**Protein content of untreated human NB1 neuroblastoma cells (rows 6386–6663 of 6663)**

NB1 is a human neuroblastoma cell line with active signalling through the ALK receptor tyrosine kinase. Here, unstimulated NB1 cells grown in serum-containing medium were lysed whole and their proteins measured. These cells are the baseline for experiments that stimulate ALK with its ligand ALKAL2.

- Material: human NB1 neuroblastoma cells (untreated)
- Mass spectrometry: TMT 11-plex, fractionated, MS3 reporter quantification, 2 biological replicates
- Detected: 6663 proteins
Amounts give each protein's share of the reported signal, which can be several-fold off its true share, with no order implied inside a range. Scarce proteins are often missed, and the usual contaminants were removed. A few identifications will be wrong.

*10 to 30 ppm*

| Gene | Protein |
| --- | --- |
| AEBP2 | Zinc finger protein AEBP2 |
| ALG10 | Dol-P-Glc:Glc(2)Man(9)GlcNAc(2)-PP-Dol alpha-1,2-glucosyltransferase |
| AMPH | Amphiphysin |
| ANKRD30A | Ankyrin repeat domain-containing protein 30A |
| ARL8B | ADP-ribosylation factor-like protein 8B |
| ATP5F1E | ATP synthase F(1) complex subunit epsilon, mitochondrial |
| B4GALT7 | Beta-1,4-galactosyltransferase 7 |
| BBC3 | Bcl-2-binding component 3, isoforms 1/2 |
| CACNB3 | Voltage-dependent L-type calcium channel subunit beta-3 |
| CACTIN | Splicing factor Cactin |
| CDK17 | Cyclin-dependent kinase 17 |
| CENPE | Centromere-associated protein E |
| CEP128 | Centrosomal protein of 128 kDa |
| CLCN6 | H(+)/Cl(-) exchange transporter 6 |
| CLMP | CXADR-like membrane protein |
| CYTH1 | Cytohesin-1 |
| DACH1 | Dachshund homolog 1 |
| DCAF5 | DDB1- and CUL4-associated factor 5 |
| DMWD | Dystrophia myotonica WD repeat-containing protein |
| DNLZ | DNL-type zinc finger protein |
| E2F4 | Transcription factor E2F4 |
| E2F5 | Transcription factor E2F5 |
| EAF1 | ELL-associated factor 1 |
| ETNK1 | Ethanolamine kinase 1 |
| FAM13A | Protein FAM13A |
| FBXO9 | F-box only protein 9 |
| FILIP1 | Filamin-A-interacting protein 1 |
| FRA10AC1 | Protein FRA10AC1 |
| FUCA1 | Tissue alpha-L-fucosidase |
| FYCO1 | FYVE and coiled-coil domain-containing protein 1 |
| FYN | Tyrosine-protein kinase Fyn |
| GIMAP2 | GTPase IMAP family member 2 |
| GPATCH1 | G patch domain-containing protein 1 |
| GTPBP2 | GTP-binding protein 2 |
| HECA | Headcase protein homolog |
| HIPK2 | Homeodomain-interacting protein kinase 2 |
| IFT140 | Intraflagellar transport protein 140 homolog |
| JUN | Transcription factor Jun |
| KIF13B | Kinesin-like protein KIF13B |
| KLF16 | Krueppel-like factor 16 |
| LAMTOR3 | Ragulator complex protein LAMTOR3 |
| LARP1B | La-related protein 1B |
| LRR1 | Leucine-rich repeat protein 1 |
| MAP2K7 | Dual specificity mitogen-activated protein kinase kinase 7 |
| MBD1 | Methyl-CpG-binding domain protein 1 |
| MED31 | Mediator of RNA polymerase II transcription subunit 31 |
| MSL3 | MSL complex subunit 3 |
| NPR2 | Atrial natriuretic peptide receptor 2 |
| NSD1 | Histone-lysine N-methyltransferase, H3 lysine-36 specific |
| NUBP2 | Cytosolic Fe-S cluster assembly factor NUBP2 |
| NUDT10 | Diphosphoinositol polyphosphate phosphohydrolase 3-alpha |
| ORMDL3 | ORM1-like protein 3 |
| PAIP2 | Polyadenylate-binding protein-interacting protein 2 |
| PANK3 | Pantothenate kinase 3 |
| PCDHB2 | Protocadherin beta-2 |
| PEAK1 | Inactive tyrosine-protein kinase PEAK1 |
| PEX12 | Peroxisome assembly protein 12 |
| PHAF1 | Phagosome assembly factor 1 |
| PITPNM3 | Membrane-associated phosphatidylinositol transfer protein 3 |
| PNMA8A | Paraneoplastic antigen-like protein 8A |
| POT1 | Protection of telomeres protein 1 |
| RBM4B | RNA-binding protein 4B |
| RHOC | Rho-related GTP-binding protein RhoC |
| RIDA | 2-iminobutanoate/2-iminopropanoate deaminase |
| RIPK2 | Receptor-interacting serine/threonine-protein kinase 2 |
| RMI2 | RecQ-mediated genome instability protein 2 |
| RNF115 | E3 ubiquitin-protein ligase RNF115 |
| RNF149 | E3 ubiquitin-protein ligase RNF149 |
| RTKN | Rhotekin |
| RYBP | RING1 and YY1-binding protein |
| SAP30 | Histone deacetylase complex subunit SAP30 |
| SLC25A36 | Solute carrier family 25 member 36 |
| SLC5A3 | Sodium/myo-inositol cotransporter |
| SMAD1 | Mothers against decapentaplegic homolog 1 |
| SMURF2 | E3 ubiquitin-protein ligase SMURF2 |
| SNTA1 | Alpha-1-syntrophin |
| SNX29 | Sorting nexin-29 |
| SPIDR | DNA repair-scaffolding protein |
| STX1B | Syntaxin-1B |
| TBC1D12 | TBC1 domain family member 12 |
| TBC1D20 | TBC1 domain family member 20 |
| THBS4 | Thrombospondin-4 |
| TMCC2 | Transmembrane and coiled-coil domains protein 2 |
| TMEM160 | Transmembrane protein 160 |
| TRIM41 | E3 ubiquitin-protein ligase TRIM41 |
| TSEN54 | tRNA-splicing endonuclease subunit Sen54 |
| TUBAL3 | Tubulin alpha chain-like 3 |
| UNC79 | Protein unc-79 homolog |
| VPS13A | Intermembrane lipid transfer protein VPS13A |
| YY1AP1 | YY1-associated protein 1 |
| ZBTB24 | Zinc finger and BTB domain-containing protein 24 |
| ZFP90 | Zinc finger protein 90 homolog |
| ZNF440 | Zinc finger protein 440 |
| ZRANB3 | DNA annealing helicase and endonuclease ZRANB3 |
| ZSCAN29 | Zinc finger and SCAN domain-containing protein 29 |

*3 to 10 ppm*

| Symbol | Name |
| --- | --- |
| ACSF2 | Medium-chain acyl-CoA ligase ACSF2, mitochondrial |
| ANKRD54 | Ankyrin repeat domain-containing protein 54 |
| ANKS1B | Ankyrin repeat and sterile alpha motif domain-containing protein 1B |
| APOBEC3D | DNA dC->dU-editing enzyme APOBEC-3D |
| ARHGAP31 | Rho GTPase-activating protein 31 |
| ARHGAP32 | Rho GTPase-activating protein 32 |
| ARPIN | Arpin |
| ASF1A | Histone chaperone ASF1A |
| ASXL1 | Polycomb group protein ASXL1 |
| ATF7 | Cyclic AMP-dependent transcription factor ATF-7 |
| BCHE | Cholinesterase |
| BCKDK | Branched-chain alpha-ketoacid dehydrogenase kinase |
| BLTP1 | Bridge-like lipid transfer protein family member 1 |
| CACNB2 | Voltage-dependent L-type calcium channel subunit beta-2 |
| CBLB | E3 ubiquitin-protein ligase CBL-B |
| CCDC117 | Coiled-coil domain-containing protein 117 |
| CCDC170 | Coiled-coil domain-containing protein 170 |
| CEP170P1 | Cep170-like protein |
| CEP57 | Centrosomal protein of 57 kDa |
| CFAP97 | Cilia- and flagella-associated protein 97 |
| CNOT8 | CCR4-NOT transcription complex subunit 8 |
| CPEB3 | Cytoplasmic polyadenylation element-binding protein 3 |
| CSNK1D | Casein kinase I isoform delta |
| CTSL | Procathepsin L |
| CWC25 | Pre-mRNA-splicing factor CWC25 homolog |
| CXCL12 | Stromal cell-derived factor 1 |
| DDR1 | Epithelial discoidin domain-containing receptor 1 |
| DDX3Y | ATP-dependent RNA helicase DDX3Y |
| DES | Desmin |
| DFFA | DNA fragmentation factor subunit alpha |
| DOCK6 | Dedicator of cytokinesis protein 6 |
| DROSHA | Ribonuclease 3 |
| DVL1 | Segment polarity protein dishevelled homolog DVL-1 |
| EPHA2 | Ephrin type-A receptor 2 |
| EPPK1 | Epiplakin |
| ETV3 | ETS translocation variant 3 |
| EXTL3 | Exostosin-like 3 |
| FABP5 | Fatty acid-binding protein 5 |
| FAM117B | Protein FAM117B |
| FHIP2B | FHF complex subunit HOOK-interacting protein 2B |
| FLI1 | Friend leukemia integration 1 transcription factor |
| FMNL1 | Formin-like protein 1 |
| FZD2 | Frizzled-2 |
| GFOD2 | Glucose-fructose oxidoreductase domain-containing protein 2 |
| GK5 | Glycerol kinase 5 |
| GOLGA7B | Golgin subfamily A member 7B |
| GRIK2 | Glutamate receptor ionotropic, kainate 2 |
| H2AC4 | Histone H2A type 1-B/E |
| HMCES | Abasic site processing protein HMCES |
| HORMAD1 | HORMA domain-containing protein 1 |
| HPDL | 4-hydroxyphenylpyruvate dioxygenase-like protein |
| HSP90AB3P | Putative heat shock protein HSP 90-beta-3 |
| ICE2 | Little elongation complex subunit 2 |
| IFT25 | Intraflagellar transport protein 25 homolog |
| IGF2BP2 | Insulin-like growth factor 2 mRNA-binding protein 2 |
| IGF2BP3 | Insulin-like growth factor 2 mRNA-binding protein 3 |
| INO80 | Chromatin-remodeling ATPase INO80 |
| INSR | Insulin receptor |
| ISL1 | Insulin gene enhancer protein ISL-1 |
| KAT6A | Histone acetyltransferase KAT6A |
| KBTBD2 | Kelch repeat and BTB domain-containing protein 2 |
| KIF16B | Kinesin-like protein KIF16B |
| KIF18A | Kinesin-like protein KIF18A |
| KLHL13 | Kelch-like protein 13 |
| KLHL9 | Kelch-like protein 9 |
| LCORL | Ligand-dependent nuclear receptor corepressor-like protein |
| LIN28B | Protein lin-28 homolog B |
| MAB21L2 | Protein mab-21-like 2 |
| MAFK | Transcription factor MafK |
| MAGI1 | Membrane-associated guanylate kinase, WW and PDZ domain-containing protein 1 |
| MAPK10 | Mitogen-activated protein kinase 10 |
| MAPKAPK3 | MAP kinase-activated protein kinase 3 |
| MARCHF7 | E3 ubiquitin-protein ligase MARCHF7 |
| MEX3B | RNA-binding protein MEX3B |
| MEX3C | RNA-binding E3 ubiquitin-protein ligase MEX3C |
| MEX3D | RNA-binding protein MEX3D |
| MICALL2 | MICAL-like protein 2 |
| MIER2 | Mesoderm induction early response protein 2 |
| MRTFA | Myocardin-related transcription factor A |
| MTA3 | Metastasis-associated protein MTA3 |
| MTF2 | Metal-response element-binding transcription factor 2 |
| MYBL2 | Myb-related protein B |
| NOTCH2 | Neurogenic locus notch homolog protein 2 |
| NPRL2 | GATOR1 complex protein NPRL2 |
| NRIP1 | Nuclear receptor-interacting protein 1 |
| NSMCE4A | Non-structural maintenance of chromosomes element 4 homolog A |
| NUDT11 | Diphosphoinositol polyphosphate phosphohydrolase 3-beta |
| ORMDL2 | ORM1-like protein 2 |
| PAN2 | PAN2-PAN3 deadenylation complex catalytic subunit PAN2 |
| PBX2 | Pre-B-cell leukemia transcription factor 2 |
| PDE2A | cGMP-dependent 3',5'-cyclic phosphodiesterase |
| PGD | 6-phosphogluconate dehydrogenase, decarboxylating |
| PHYH | Phytanoyl-CoA dioxygenase, peroxisomal |
| PIK3R3 | Phosphatidylinositol 3-kinase regulatory subunit gamma |
| PKIG | cAMP-dependent protein kinase inhibitor gamma |
| PKN3 | Serine/threonine-protein kinase N3 |
| PKP4 | Plakophilin-4 |
| PLEKHA7 | Pleckstrin homology domain-containing family A member 7 |
| PMS2CL | Protein PMS2CL |
| POLA2 | DNA polymerase alpha subunit B |
| PPP2CA | Serine/threonine-protein phosphatase 2A catalytic subunit alpha isoform |
| PPP2CB | Serine/threonine-protein phosphatase 2A catalytic subunit beta isoform |
| PRKAA2 | 5'-AMP-activated protein kinase catalytic subunit alpha-2 |
| PRPF40B | Pre-mRNA-processing factor 40 homolog B |
| PSEN2 | Presenilin-2 |
| PTBP2 | Polypyrimidine tract-binding protein 2 |
| PTDSS2 | Phosphatidylserine synthase 2 |
| QPCTL | Glutaminyl-peptide cyclotransferase-like protein |
| RAB11B | Ras-related protein Rab-11B |
| RAB43 | Ras-related protein Rab-43 |
| RALB | Ras-related protein Ral-B |
| RANBP17 | Ran-binding protein 17 |
| RAPGEF1 | Rap guanine nucleotide exchange factor 1 |
| RFX3 | Transcription factor RFX3 |
| RGPD2 | RANBP2-like and GRIP domain-containing protein 2 |
| RIC8B | Chaperone Ric-8B |
| RNF41 | E3 ubiquitin-protein ligase NRDP1 |
| RNF5 | E3 ubiquitin-protein ligase RNF5 |
| RPAP2 | Putative RNA polymerase II subunit B1 CTD phosphatase RPAP2 |
| RPL26L1 | Ribosomal protein uL24-like |
| RPS6KA1 | Ribosomal protein S6 kinase alpha-1 |
| SCRT1 | Transcriptional repressor scratch 1 |
| SCRT2 | Transcriptional repressor scratch 2 |
| SEL1L3 | Protein sel-1 homolog 3 |
| SENP6 | Sentrin-specific protease 6 |
| SLC39A1 | Zinc transporter ZIP1 |
| SLC6A17 | Sodium-dependent neutral amino acid transporter SLC6A17 |
| SMAD3 | Mothers against decapentaplegic homolog 3 |
| SMURF1 | E3 ubiquitin-protein ligase SMURF1 |
| SPHK2 | Sphingosine kinase 2 |
| SRRD | SRR1-like protein |
| STMN4 | Stathmin-4 |
| SWAP70 | Switch-associated protein 70 |
| TBC1D14 | TBC1 domain family member 14 |
| TENT4B | Terminal nucleotidyltransferase 4B |
| TFEB | Transcription factor EB |
| TLE2 | Transducin-like enhancer protein 2 |
| TMEM132A | Transmembrane protein 132A |
| TRO | Trophinin |
| TSC22D2 | TSC22 domain family protein 2 |
| TTC13 | Tetratricopeptide repeat protein 13 |
| TUT4 | Terminal uridylyltransferase 4 |
| UBA52 | Ubiquitin-ribosomal protein eL40 fusion protein |
| UNC119 | Protein unc-119 homolog A |
| UTP14C | U3 small nucleolar RNA-associated protein 14 homolog C |
| VEZF1 | Vascular endothelial zinc finger 1 |
| WASH6P | WAS protein family homolog 6 |
| WDCP | WD repeat and coiled-coil-containing protein |
| WDR53 | WD repeat-containing protein 53 |
| WIPF1 | WAS/WASL-interacting protein family member 1 |
| WNK3 | Serine/threonine-protein kinase WNK3 |
| WWP1 | NEDD4-like E3 ubiquitin-protein ligase WWP1 |
| YAF2 | YY1-associated factor 2 |
| ZBED6 | Zinc finger BED domain-containing protein 6 |
| ZFYVE27 | Protrudin |
| ZKSCAN8 | Zinc finger protein with KRAB and SCAN domains 8 |
| ZNF239 | Zinc finger protein 239 |
| ZNF358 | Zinc finger protein 358 |
| ZNF394 | Zinc finger protein 394 |
| ZNF420 | Zinc finger protein 420 |
| ZNF574 | Zinc finger protein 574 |
| ZNF618 | Zinc finger protein 618 |
| ZNF660 | Zinc finger protein 660 |
| ZNF703 | Zinc finger protein 703 |
| ZNF777 | Zinc finger protein 777 |
| ZNF827 | Zinc finger protein 827 |
| ZSCAN2 | Zinc finger and SCAN domain-containing protein 2 |

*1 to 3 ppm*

| Gene | Description |
| --- | --- |
| ADCY5 | Adenylate cyclase type 5 |
| ANXA4 | Annexin A4 |
| CACNA1H | Voltage-dependent T-type calcium channel subunit alpha-1H |
| EPHA4 | Ephrin type-A receptor 4 |
| HLA-E | HLA class I histocompatibility antigen, alpha chain E |
| JAKMIP2 | Janus kinase and microtubule-interacting protein 2 |
| MYADM | Myeloid-associated differentiation marker |
| PARVA | Alpha-parvin |
| PBX3 | Pre-B-cell leukemia transcription factor 3 |
| PLIN2 | Perilipin-2 |
| PPFIA2 | Liprin-alpha-2 |
| RAB6B | Ras-related protein Rab-6B |
| SPECC1 | Cytospin-B |
| TTBK2 | Tau-tubulin kinase 2 |
| ZNF189 | Zinc finger protein 189 |

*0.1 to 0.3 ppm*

| Gene | Protein name |
| --- | --- |
| STK26 | Serine/threonine-protein kinase 26 |